## Proteins of the starchy endosperm in developing wheat grain at 15 days after anthesis [1-277 of 833]

The starchy endosperm forms the bulk of the wheat grain and stores starch and gluten proteins that make up flour. Cells from this central region were laser-microdissected from cryosections of Yangmai 16 bread wheat grains grown under controlled conditions and harvested 15 days after flowering, during early grain filling.

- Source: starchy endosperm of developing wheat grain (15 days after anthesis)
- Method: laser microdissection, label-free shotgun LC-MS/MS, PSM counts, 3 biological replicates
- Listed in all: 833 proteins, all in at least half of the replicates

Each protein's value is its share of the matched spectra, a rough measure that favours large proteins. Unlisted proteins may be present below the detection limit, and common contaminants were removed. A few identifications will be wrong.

A0A1D5XXC9 (Beta-amylase): 19000 ppm; A0A1D5YFA7 (Beta-amylase): 19000 ppm; A0A1D6BV13 (Glucose-1-phosphate adenylyltransferase): 18000 ppm; A0A1D6BEU5 (Endoglucanase): 17000 ppm; A0A1D6ADY9 (Endoglucanase): 17000 ppm; A0A1D5XGF4 (Beta-amylase): 16000 ppm; A0A1D6AW44 (Uncharacterized protein): 13000 ppm; A0A1D5Y5E1 (Uncharacterized protein): 9500 ppm; Q0Q5D9 (Globulin 1): 9000 ppm; A0A1D5S923 (Uncharacterized protein): 8900 ppm; A0A1D5SCN8 (Uncharacterized protein): 8800 ppm; A0A1D6S8R7 (Uncharacterized protein): 7600 ppm; A0A1D5VZ33 (ATP synthase subunit beta): 7300 ppm.
A0A1D6SBY3 (Uncharacterized protein): 6400 ppm; wSSII-D (Starch synthase, chloroplastic/amyloplastic): 6400 ppm; wSs2a-3 (Starch synthase, chloroplastic/amyloplastic): 6100 ppm; A0A1D5YCD4 (Glucose-1-phosphate adenylyltransferase): 6000 ppm; A0A1D6DBP9 (Beta-amylase): 6000 ppm; A0A1D5TQ62 (Beta-amylase): 5800 ppm; A0A1D6BSJ9 (Starch synthase, chloroplastic/amyloplastic): 5800 ppm; A0A1D5ST38 (Malate dehydrogenase): 5300 ppm; A0A1D5S0Z8 (Uncharacterized protein): 4900 ppm; W5B5R3 (Sucrose synthase): 4800 ppm; A0A1D5Z2E0 (Uncharacterized protein): 4600 ppm; A0A1D5YKH6 (Uncharacterized protein): 4600 ppm; A0A1D5U769 (Sucrose synthase): 4600 ppm.
A0A1D5Y5R8 (Uncharacterized protein): 4400 ppm; A0A1D6B7P8 (Aconitate hydratase): 4200 ppm; A0A1D5YES7 (Uncharacterized protein): 4100 ppm; A0A1D6BCS7 (Tubulin beta chain): 4100 ppm; A0A1D5X443 (Uncharacterized protein): 4100 ppm; A0A1D6D528 (Peroxidase): 4000 ppm; W5H8Z0 (Uncharacterized protein): 3900 ppm; A0A1D6AQV8 (Aconitate hydratase): 3900 ppm; A0A1D5T267 (Uncharacterized protein): 3900 ppm; A0A1D5X190 (Sucrose synthase): 3800 ppm; A0A1D6BU17 (Starch synthase, chloroplastic/amyloplastic): 3700 ppm; A0A1D5Y3Q3 (Uncharacterized protein): 3700 ppm; GbssI (Starch synthase, chloroplastic/amyloplastic): 3700 ppm.
A0A1D6CIT0 (Aldose 1-epimerase): 3700 ppm; A0A1D6CDM8 (Uncharacterized protein): 3600 ppm; A0A1D6AX04 (Uncharacterized protein): 3500 ppm; A0A1D5UWR7 (Sucrose synthase): 3500 ppm; A0A1D5Z7X4 (Uncharacterized protein): 3500 ppm; A0A1D6DJD7 (Uncharacterized protein): 3500 ppm; A0A1D6SBP4 (Catalase): 3500 ppm; A0A1D6RLR1 (Uncharacterized protein): 3500 ppm; A0A1D5RX09 (Pyruvate, phosphate dikinase): 3400 ppm; A0A1D5TUK4 (40S ribosomal protein S8): 3300 ppm; A0A1D5ZX81 (Uncharacterized protein): 3200 ppm; atp1 (ATP synthase subunit alpha): 3100 ppm; LOC542817 (Uncharacterized protein): 3000 ppm.
A0A1D5YNB1 (Uncharacterized protein): 2900 ppm; A0A1D5SJ26 (Uncharacterized protein): 2900 ppm; W5CDN8 (Tubulin beta chain): 2900 ppm; A0A1D5YZJ3 (Alpha-1,4 glucan phosphorylase): 2800 ppm; W5GJX6 (Uncharacterized protein): 2800 ppm; A0A1D5S2A6 (Uncharacterized protein): 2800 ppm; A0A1D5SVW4 (Uncharacterized protein): 2700 ppm; A0A1D5U1Y0 (Uncharacterized protein): 2700 ppm; A0A1D5YJU2 (Uncharacterized protein): 2700 ppm; A0A1D5ZA24 (Clathrin heavy chain): 2700 ppm; A0A1D5X106 (Clathrin heavy chain): 2700 ppm; Q9ST58 (Serpin-Z1C): 2700 ppm; A0A1D5SHX1 (Tubulin beta chain): 2700 ppm.
W5DBH3 (Aspartate aminotransferase): 2600 ppm; A0A1D5RYQ8 (Uncharacterized protein): 2600 ppm; A0A1D5TEB7 (Uncharacterized protein): 2600 ppm; A0A1D5Z2T7 (Uncharacterized protein): 2600 ppm; A0A1D5XLU8 (Uncharacterized protein): 2600 ppm; A0A1D5YGI6 (Tubulin beta chain): 2600 ppm; A0A1D5Z6B4 (Uncharacterized protein): 2500 ppm; A0A1D5UII0 (Uncharacterized protein): 2500 ppm; A0A1D5ZBL7 (Uncharacterized protein): 2500 ppm; A0A1D6ATH8 (Glyceraldehyde-3-phosphate dehydrogenase): 2500 ppm; A0A1D6RLC0 (Uncharacterized protein): 2500 ppm; A0A1D5W202 (Uncharacterized protein): 2400 ppm; A0A1D6BRN0 (Glyceraldehyde-3-phosphate dehydrogenase): 2400 ppm.
A0A1D5V1B3 (Uncharacterized protein): 2300 ppm; A0A1D5WZ64 (Uncharacterized protein): 2300 ppm; W5FBQ2 (Uncharacterized protein): 2200 ppm; A0A1D5ZB54 (Uncharacterized protein): 2200 ppm; A0A1D5YE08 (Alpha-1,4 glucan phosphorylase): 2200 ppm; A0A1D6RWC6 (Uncharacterized protein): 2200 ppm; A0A1D6CDM3 (Sucrose synthase): 2200 ppm; A0A1D5SQY9 (Tubulin alpha chain): 2200 ppm; A0A1D6A2L5 (Uncharacterized protein): 2200 ppm; A0A1D5U5L3 (Uncharacterized protein): 2200 ppm; A0A1D5UHV2 (Uncharacterized protein): 2200 ppm; A0A1D6RV38 (Uncharacterized protein): 2100 ppm; A0A1D5YN62 (Uncharacterized protein): 2100 ppm.
A0A1D5ZUW4 (Uncharacterized protein): 2100 ppm; A0A1D5VD11 (Fructose-bisphosphate aldolase): 2000 ppm; A0A1D6SEM6 (Uncharacterized protein): 2000 ppm; A0A1D5YDP6 (Uncharacterized protein): 2000 ppm; A0A1D5XXA6 (40S ribosomal protein S3a): 2000 ppm; A0A1D6DBJ8 (Uncharacterized protein): 2000 ppm; A0A1D5Z1R6 (Uncharacterized protein): 2000 ppm; A0A1D6SBX1 (Uncharacterized protein): 2000 ppm; A0A1D5ZRZ2 (Pyruvate kinase): 1900 ppm; TRAES_3BF023000050CFD_c1 (Aspartate aminotransferase): 1900 ppm; A0A1D6AHC7 (Uncharacterized protein): 1900 ppm; A0A1D5Y3B8 (Uncharacterized protein): 1900 ppm; A0A1D5TFM2 (Uncharacterized protein): 1900 ppm.
A0A1D6DLJ3 (Uncharacterized protein): 1900 ppm; A0A1D6RW51 (Uncharacterized protein): 1900 ppm; A0A1D5WAT5 (Uncharacterized protein): 1900 ppm; A0A1D6S669 (Uncharacterized protein): 1900 ppm; A0A1D5V0G3 (Uncharacterized protein): 1900 ppm; W5ANJ9 (Uncharacterized protein): 1800 ppm; A0A1D5ZZ08 (Uncharacterized protein): 1800 ppm; A0A1D6ANG2 (Uncharacterized protein): 1800 ppm; A0A1D6BUT5 (Uncharacterized protein): 1800 ppm; A0A1D6BX26 (Uncharacterized protein): 1800 ppm; A0A1D5XZU1 (Uncharacterized protein): 1800 ppm; A0A1D6BRW0 (Uncharacterized protein): 1800 ppm; A0A1D6B1D1 (Uncharacterized protein): 1800 ppm.
P17314 (Alpha-amylase/trypsin inhibitor CM3): 1800 ppm; A0A1D5U0Y3 (Uncharacterized protein): 1800 ppm; A0A1D5UG31 (Uncharacterized protein): 1800 ppm; A0A1D6C4E9 (Uncharacterized protein): 1800 ppm; TaALAD1a (Delta-aminolevulinic acid dehydratase): 1800 ppm; W5HJY2 (Annexin): 1800 ppm; A0A1D6D5L5 (Aldose 1-epimerase): 1700 ppm; A0A1D6AAJ1 (Uncharacterized protein): 1700 ppm; A0A1D6CKM2 (Uncharacterized protein): 1700 ppm; A0A1D6S5J5 (Uncharacterized protein): 1700 ppm; LOC123102523 (Uncharacterized protein): 1700 ppm; A0A1D6CFI9 (Uncharacterized protein): 1700 ppm; A0A1D5Z8I6 (Histone H4): 1700 ppm.
A0A1D6BBG6 (Uncharacterized protein): 1700 ppm; A0A1D6AG05 (Uncharacterized protein): 1700 ppm; A0A1D6AYF2 (Uncharacterized protein): 1700 ppm; A0A1D5VWI3 (Uncharacterized protein): 1700 ppm; A0A1D5ZC98 (Uncharacterized protein): 1700 ppm; 6-SFT (Sucrose:fructan 6-fructosyltransferase): 1700 ppm; A0A1D5VVN9 (Uncharacterized protein): 1700 ppm; A0A1D6RW63 (Coatomer subunit gamma): 1700 ppm; A0A1D5YI64 (Uncharacterized protein): 1700 ppm; A0A1D5Z516 (Uncharacterized protein): 1700 ppm; A0A1D6SCX2 (Sucrose synthase): 1700 ppm; W5G3P9 (Uncharacterized protein): 1600 ppm; A0A1D6D8Y8 (Uncharacterized protein): 1600 ppm.
A0A1D5ZXA5 (Uncharacterized protein): 1600 ppm; TRAES_3BF052000020CFD_c1 (PB1 domain-containing protein): 1600 ppm; A0A1D5VLH6 (Uncharacterized protein): 1600 ppm; A0A1D5WQ92 (Uncharacterized protein): 1600 ppm; A0A1D6CXE3 (Uncharacterized protein): 1600 ppm; A0A1D6RRQ2 (Uncharacterized protein): 1600 ppm; A0A1D5X2X8 (Uncharacterized protein): 1600 ppm; A0A1D5YJS8 (Uncharacterized protein): 1600 ppm; A0A1D6RHP8 (Uncharacterized protein): 1600 ppm; A0A1D6CF61 (Polyadenylate-binding protein): 1500 ppm; A0A1D5VE64 (Uncharacterized protein): 1500 ppm; A0A1D6S1J5 (Uncharacterized protein): 1500 ppm; A0A1D6CVU9 (Annexin): 1500 ppm.
A0A1D6BM40 (Uncharacterized protein): 1500 ppm; A0A1D6BAM8 (Uncharacterized protein): 1500 ppm; A0A1D5T0X2 (Uncharacterized protein): 1500 ppm; A0A1D5UC08 (Uncharacterized protein): 1500 ppm; A0A1D5V5P1 (Uncharacterized protein): 1500 ppm; A0A1D6SDX1 (Uncharacterized protein): 1400 ppm; A0A1D5UQT5 (Uncharacterized protein): 1400 ppm; LOC123181307 (Actin): 1400 ppm; A0A1D5ZSR8 (Uncharacterized protein): 1400 ppm; A0A1D6AAA6 (Uncharacterized protein): 1400 ppm; A0A1D5WLK3 (Uncharacterized protein): 1400 ppm; UBA1 (Ubiquitin-activating enzyme E1 1): 1400 ppm; A0A1D5ZGS2 (Uncharacterized protein): 1400 ppm.
A0A1D5TZE6 (Uncharacterized protein): 1400 ppm; A0A1D6AGT9 (Phosphoglycerate kinase): 1400 ppm; A0A1D6D1H9 (Starch synthase, chloroplastic/amyloplastic): 1400 ppm; A0A1D5Z3J4 (Uncharacterized protein): 1400 ppm; A0A1D6RFP2 (Uncharacterized protein): 1400 ppm; A0A1D6SC42 (Uncharacterized protein): 1400 ppm; LOC123051342 (2-oxoglutarate dehydrogenase, mitochondrial): 1400 ppm; A0A1D5Z614 (Tubulin alpha chain): 1400 ppm; A0A1D5XSR5 (Uncharacterized protein): 1300 ppm; A0A1D6BSA1 (Uncharacterized protein): 1300 ppm; A0A1D6RLW2 (Uncharacterized protein): 1300 ppm; A0A1D6D5C0 (Uncharacterized protein): 1300 ppm; A0A1D6RYE2 (Uncharacterized protein): 1300 ppm.
PFP-ALPHA (Pyrophosphate--fructose 6-phosphate 1-phosphotransferase subunit alpha): 1300 ppm; A0A1D5TXE4 (Uncharacterized protein): 1300 ppm; A0A1D5XWT8 (Uncharacterized protein): 1300 ppm; A0A1D5ZPQ0 (Mitochondrial Rho GTPase): 1300 ppm; A0A1D5V8Z6 (Uncharacterized protein): 1300 ppm; LOC100873128 (Large ribosomal subunit protein uL18 C-terminal eukaryotes domain-containing protein): 1300 ppm; W5FH41 (Eukaryotic translation initiation factor 3 subunit C): 1300 ppm; A0A1D5TSK6 (Uncharacterized protein): 1300 ppm; A0A1D5WIS5 (Fructose-bisphosphate aldolase): 1200 ppm; A0A1D6D1G4 (Uncharacterized protein): 1200 ppm; LOC123052083 (40S ribosomal protein SA): 1200 ppm; A0A1D5XW66 (Uncharacterized protein): 1200 ppm; A0A1D6RKM3 (Uncharacterized protein): 1200 ppm.
A0A1D6A2S6 (Malate dehydrogenase): 1200 ppm; A0A1D5YGL3 (40S ribosomal protein S26): 1200 ppm; A0A1D6ABB9 (Uncharacterized protein): 1200 ppm; A0A1D6BBP7 (Aminopeptidase): 1200 ppm; A0A1D5ZG58 (Uncharacterized protein): 1200 ppm; TRAES_3BF155200010CFD_c1 (Obg-like ATPase 1): 1200 ppm; W5E6S4 (Uncharacterized protein): 1200 ppm; A0A1D6B662 (Uncharacterized protein): 1200 ppm; A0A1D5S955 (Uncharacterized protein): 1200 ppm; A0A1D6ASU8 (Transmembrane 9 superfamily member): 1200 ppm; A0A1D5TVK5 (Uncharacterized protein): 1200 ppm; A0A1D5U5J4 (Uncharacterized protein): 1200 ppm; A0A1D5WJF1 (Uncharacterized protein): 1200 ppm.
P08823 (RuBisCO large subunit-binding protein subunit alpha, chloroplastic): 1200 ppm; A0A1D5XQA7 (Uncharacterized protein): 1100 ppm; A0A1D6BVK1 (Uncharacterized protein): 1100 ppm; A0A1D6B3S5 (Uncharacterized protein): 1100 ppm; A0A1D5SA32 (Uncharacterized protein): 1100 ppm; W5HZW2 (Dolichyl-diphosphooligosaccharide--protein glycosyltransferase 48 kDa subunit): 1100 ppm; A0A1D5V9L9 (Uncharacterized protein): 1100 ppm; LOC123189447 (14-3-3 domain-containing protein): 1100 ppm; A0A1D5TAJ5 (Uncharacterized protein): 1100 ppm; A0A1D6CZ63 (Uncharacterized protein): 1100 ppm; A0A1D5RZB4 (Uncharacterized protein): 1100 ppm; A0A1D6CGC2 (Uncharacterized protein): 1100 ppm; W5FQG6 (40S ribosomal protein S26): 1100 ppm.
A0A1D6BPN9 (T-complex protein 1 subunit delta): 1100 ppm; TRAES_3BF087900030CFD_c1 (Uncharacterized protein): 1100 ppm; A0A1D5SNH7 (Uncharacterized protein): 1100 ppm; A0A1D5S422 (Uncharacterized protein): 1100 ppm; A0A1D5Y580 (Uncharacterized protein): 1100 ppm; A0A1D5UH15 (Uncharacterized protein): 1100 ppm; A0A1D6AW49 (Uncharacterized protein): 1100 ppm; A0A1D5ZGS1 (Malate dehydrogenase): 1100 ppm; A0A1D6D1B6 (Uncharacterized protein): 1100 ppm; A0A1D6ABW2 (Uncharacterized protein): 1100 ppm; A0A1D5Y0P8 (Translocase of chloroplast): 1100 ppm; A0A1D5X433 (Uncharacterized protein): 1100 ppm; A0A1D5UBB0 (Uncharacterized protein): 1100 ppm.
A0A1D5RUP2 (Nucleoside diphosphate kinase): 1000 ppm; A0A1D6D1Q0 (Uncharacterized protein): 1000 ppm; A0A1D6AR47 (Uncharacterized protein): 1000 ppm; A0A1D6BW01 (Starch synthase, chloroplastic/amyloplastic): 1000 ppm; A0A1D6BVV8 (Polyadenylate-binding protein): 1000 ppm; A0A1D5ST70 (Uncharacterized protein): 1000 ppm; LOC123053567 (Uncharacterized protein): 1000 ppm; LOC123189158 (30S ribosomal protein S11, chloroplastic): 1000 ppm; A0A1D6BER9 (Uncharacterized protein): 1000 ppm; A0A1D5VJZ9 (Uncharacterized protein): 1000 ppm; A0A1D5VIX9 (Uncharacterized protein): 1000 ppm; A0A1D5W8I7 (Uncharacterized protein): 1000 ppm; A0A1D5V067 (Uncharacterized protein): 1000 ppm.
A0A1D5WBY1 (Uncharacterized protein): 1000 ppm; A0A1D5YYQ5 (Uncharacterized protein): 1000 ppm; A0A1D6AZY8 (Uncharacterized protein): 1000 ppm; A0A1D6RU08 (Uncharacterized protein): 1000 ppm; A0A1D5YNT2 (Uncharacterized protein): 1000 ppm; A0A1D6CJD7 (Uncharacterized protein): 1000 ppm; A0A1D6S4M4 (Uncharacterized protein): 1000 ppm; A0A1D5ZXR9 (Uridine kinase): 1000 ppm; A0A1D6BYA9 (Uncharacterized protein): 1000 ppm; A0A1D5TJN2 (Uncharacterized protein): 1000 ppm; A0A1D5XV37 (Uncharacterized protein): 1000 ppm; A0A1D5RUK0 (Coatomer subunit gamma): 920 ppm; W5I5X1 (Uncharacterized protein): 920 ppm.
A0A096UL74 (Diacylglycerol kinase): 920 ppm; A0A1D5Z6D4 (Uncharacterized protein): 920 ppm; A0A1D5SHM0 (Uncharacterized protein): 920 ppm; A0A1D6RWH3 (Uncharacterized protein): 920 ppm; W5CNH7 (Uncharacterized protein): 920 ppm; W5H3B0 (Uncharacterized protein): 910 ppm; A0A1D6C4H9 (Uncharacterized protein): 910 ppm; A0A1D6DLV1 (Uncharacterized protein): 910 ppm; A0A1D5RV75 (Uncharacterized protein): 910 ppm; A0A1D6BNA7 (Uncharacterized protein): 910 ppm; W5BP23 (Uncharacterized protein): 910 ppm; A0A1D5WIA8 (Uncharacterized protein): 910 ppm; W5FAL7 (Uncharacterized protein): 910 ppm.
A0A1D5ZBG0 (Uncharacterized protein): 910 ppm; A0A1D6BLY6 (Uncharacterized protein): 910 ppm; TaSAG8 (3-ketoacyl-CoA thiolase-like protein): 910 ppm; A0A1D5W7J4 (Uncharacterized protein): 910 ppm.

The top of the list is dominated by starch metabolism: beta-amylases, ADP-glucose pyrophosphorylase subunits, starch synthases including the granule-bound form, and sucrose synthases. Endoglucanases and globulin 1 also rank high.